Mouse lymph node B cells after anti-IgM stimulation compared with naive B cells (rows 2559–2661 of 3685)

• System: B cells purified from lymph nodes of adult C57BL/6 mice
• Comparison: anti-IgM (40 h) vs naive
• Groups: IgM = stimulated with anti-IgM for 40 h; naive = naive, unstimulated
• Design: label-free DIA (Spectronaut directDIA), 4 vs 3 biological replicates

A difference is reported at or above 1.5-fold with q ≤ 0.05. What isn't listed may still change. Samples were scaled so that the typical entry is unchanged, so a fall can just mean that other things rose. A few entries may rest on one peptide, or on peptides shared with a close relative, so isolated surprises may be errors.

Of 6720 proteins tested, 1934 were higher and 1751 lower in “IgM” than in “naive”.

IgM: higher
• Hgh1 – Protein HGH1 homolog: 2.1-fold, 4/4 agree
• Paip1 – Polyadenylate-binding protein-interacting protein 1: 2.1-fold, 4/4 agree
• Las1l – Ribosomal biogenesis protein LAS1L: 2.1-fold, 4/4 agree
• Rps7 – Small ribosomal subunit protein eS7: 2.1-fold, 4/4 agree
• Ell – RNA polymerase II elongation factor ELL: 2.1-fold, 4/4 agree
• Psme4 – Proteasome activator complex subunit 4: 2.1-fold, 4/4 agree
• Trmt1l – tRNA (guanine(27)-N(2))-dimethyltransferase: 2.1-fold, 4/4 agree
• Ddx51 – ATP-dependent RNA helicase DDX51: 2.1-fold, 4/4 agree
• Mrps17 – Small ribosomal subunit protein uS17m: 2.1-fold, 4/4 agree
• Eif4a2 – Eukaryotic initiation factor 4A-II: 2.1-fold, 4/4 agree
• Eef1e1 – Eukaryotic translation elongation factor 1 epsilon-1: 2-fold, 4/4 agree
• Rbbp4 – Histone-binding protein RBBP4: 2-fold, 4/4 agree
• Eif4b – Eukaryotic translation initiation factor 4B: 2-fold, 4/4 agree
• Cdc37 – Hsp90 co-chaperone Cdc37: 2-fold, 4/4 agree
• Rmnd5a – E3 ubiquitin-protein ligase RMND5A: 2-fold, 4/4 agree
• Trafd1 – TRAF-type zinc finger domain-containing protein 1: 2-fold, 4/4 agree
• R3hcc1 – R3H and coiled-coil domain-containing protein 1: 2-fold, 4/4 agree
• Adgre5 – Adhesion G protein-coupled receptor E5: 2-fold, 4/4 agree
• Dynll2 – Dynein light chain 2, cytoplasmic: 2-fold, 4/4 agree
• Cnpy3 – Protein canopy homolog 3: 2-fold, 4/4 agree
• Abce1 – ATP-binding cassette sub-family E member 1: 2-fold, 4/4 agree
• Xpo4 – Exportin-4: 2-fold, 4/4 agree
• Phlpp2 – PH domain leucine-rich repeat-containing protein phosphatase 2: 2-fold, 3/3 agree
• Wdr43 – WD repeat-containing protein 43: 2-fold, 4/4 agree
• Tcp1 – T-complex protein 1 subunit alpha: 2-fold, 4/4 agree
• Mrpl37 – Large ribosomal subunit protein mL37: 2-fold, 4/4 agree
• Kti12 – Protein KTI12 homolog: 2-fold, 4/4 agree
• Samd4b – Protein Smaug homolog 2: 2-fold, 4/4 agree
• Mrpl30 – Large ribosomal subunit protein uL30m: 2-fold, 4/4 agree
• Uchl5 – Ubiquitin carboxyl-terminal hydrolase isozyme L5: 2-fold, 4/4 agree
• Trub1 – Pseudouridylate synthase TRUB1: 2-fold, 4/4 agree
• L3mbtl2 – Lethal(3)malignant brain tumor-like protein 2: 2-fold, 4/4 agree
• Rtn4 – Reticulon-4: 2-fold, 4/4 agree
• Naa35 – N-alpha-acetyltransferase 35, NatC auxiliary subunit: 2-fold, 4/4 agree
• Gcn1 – Stalled ribosome sensor GCN1: 2-fold, 4/4 agree
• Rpf2 – Ribosome production factor 2 homolog: 2-fold, 4/4 agree
• Mrpl27 – Large ribosomal subunit protein bL27m: 2-fold, 4/4 agree
• Qars1 – Glutamine--tRNA ligase: 2-fold, 4/4 agree
• Prps1l1 – Q32ribose-phosphate diphosphokinase: 2-fold, 3/3 agree
• Mrpl11 – Large ribosomal subunit protein uL11m: 2-fold, 4/4 agree
• Fbxo4 – F-box only protein 4: 2-fold, 4/4 agree
• Ttc9c – Tetratricopeptide repeat protein 9C: 2-fold, 4/4 agree
• Arl2 – ADP-ribosylation factor-like protein 2: 2-fold, 4/4 agree
• Nap1l1 – Nucleosome assembly protein 1-like 1: 2-fold, 4/4 agree
• Timm23 – Mitochondrial import inner membrane translocase subunit Tim23: 2-fold, 4/4 agree
• Ndc1 – Nucleoporin NDC1: 2-fold, 4/4 agree
• Erap1 – Endoplasmic reticulum aminopeptidase 1: 2-fold, 4/4 agree
• Eif1ax – Eukaryotic translation initiation factor 1A, X-chromosomal: 2-fold, 4/4 agree
• Dph1 – 2-(3-amino-3-carboxypropyl)histidine synthase subunit 1: 2-fold, 4/4 agree
• Rps15 – Small ribosomal subunit protein uS19: 2-fold, 4/4 agree
• Sdf2l1 – Stromal cell-derived factor 2-like protein 1: 2-fold, 4/4 agree
• St13 – Hsc70-interacting protein: 2-fold, 4/4 agree

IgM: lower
• Rab19 – Ras-related protein Rab-19: 2-fold, 4/4 agree
• Kpna1 – Importin subunit alpha-5: 2-fold, 4/4 agree
• Igkv3-7 – A0A075B5Immunoglobulin kappa variable 3-7: 2-fold, 4/4 agree
• Uprt – Uracil phosphoribosyltransferase homolog: 2-fold, 4/4 agree
• Ptgr2 – Prostaglandin reductase 2: 2-fold, 4/4 agree
• Babam2 – BRISC and BRCA1-A complex member 2: 2-fold, 4/4 agree
• Ctps2 – CTP synthase 2: 2-fold, 4/4 agree
• Vps16 – Vacuolar protein sorting-associated protein 16 homolog: 2-fold, 4/4 agree
• Slc25a20 – Mitochondrial carnitine/acylcarnitine carrier protein: 2-fold, 4/4 agree
• Vps11 – Vacuolar protein sorting-associated protein 11 homolog: 2-fold, 4/4 agree
• Trappc13 – Trafficking protein particle complex subunit 13: 2-fold, 4/4 agree
• Ak3 – GTP:AMP phosphotransferase AK3, mitochondrial: 2-fold, 4/4 agree
• Gabpb2 – GA-binding protein subunit beta-2: 2-fold, 4/4 agree
• Gstt2 – Glutathione S-transferase theta-2: 2-fold, 4/4 agree
• Maz – Myc-associated zinc finger protein: 2-fold, 4/4 agree
• Aplf – Aprataxin and PNK-like factor: 2-fold, 3/3 agree
• Letmd1 – LETM1 domain-containing protein 1: 2-fold, 4/4 agree
• Crbn – Protein cereblon: 2-fold, 4/4 agree
• Ubac2 – Ubiquitin-associated domain-containing protein 2: 2-fold, 4/4 agree
• Prorsd1 – Prolyl-tRNA synthetase associated domain-containing protein 1: 2-fold, 4/4 agree
• Rab1b – Ras-related protein Rab-1B: 2-fold, 4/4 agree
• Tmem163 – Transmembrane protein 163: 2-fold, 4/4 agree
• Prkar1a – cAMP-dependent protein kinase type I-alpha regulatory subunit: 2-fold, 4/4 agree
• Cdk13 – Cyclin-dependent kinase 13: 1.9-fold, 4/4 agree
• Rdx – Radixin: 1.9-fold, 4/4 agree
• Nfxl1 – E9Q8Nuclear transcription factor, X-box binding-like 1: 1.9-fold, 4/4 agree
• Akr1b1 – Aldo-keto reductase family 1 member B1: 1.9-fold, 4/4 agree
• Tut7 – Terminal uridylyltransferase 7: 1.9-fold, 4/4 agree
• Cbx8 – Chromobox protein homolog 8: 1.9-fold, 3/3 agree
• Dock10 – Dedicator of cytokinesis protein 10: 1.9-fold, 4/4 agree
• Pacc1 – Proton-activated chloride channel: 1.9-fold, 4/4 agree
• Tapbp – Tapasin: 1.9-fold, 4/4 agree
• Fhod1 – FH1/FH2 domain-containing protein 1: 1.9-fold, 4/4 agree
• Aamdc – Mth938 domain-containing protein: 1.9-fold, 4/4 agree
• Cyth1 – Cytohesin-1: 1.9-fold, 4/4 agree
• Irf2bpl – Probable E3 ubiquitin-protein ligase IRF2BPL: 1.9-fold, 4/4 agree
• Cdyl – Chromodomain Y-like protein: 1.9-fold, 4/4 agree
• Leng1 – Leukocyte receptor cluster member 1 homolog: 1.9-fold, 4/4 agree
• Pip4k2b – Phosphatidylinositol 5-phosphate 4-kinase type-2 beta: 1.9-fold, 4/4 agree
• Hadha – Trifunctional enzyme subunit alpha, mitochondrial: 1.9-fold, 4/4 agree
• P01631 – Ig kappa chain V-II region 26-10: 1.9-fold, 4/4 agree
• Ldb1 – LIM domain-binding protein 1: 1.9-fold, 4/4 agree
• Nsmce4a – G3Non-structural maintenance of chromosomes element 4: 1.9-fold, 4/4 agree
• Map4k1 – Mitogen-activated protein kinase kinase kinase kinase 1: 1.9-fold, 4/4 agree
• Msh3 – DNA mismatch repair protein Msh3: 1.9-fold, 4/4 agree
• Gatad1 – GATA zinc finger domain-containing protein 1: 1.9-fold, 4/4 agree
• Rapgef1 – A1Rap guanine nucleotide exchange factor (GEF) 1: 1.9-fold, 4/4 agree
• Znf280d – Zinc finger protein 280D: 1.9-fold, 4/4 agree
• Padi2 – Protein-arginine deiminase type-2: 1.9-fold, 3/3 agree
• Mphosph6 – M-phase phosphoprotein 6: 1.9-fold, 4/4 agree
• Eml4 – Echinoderm microtubule-associated protein-like 4: 1.9-fold, 4/4 agree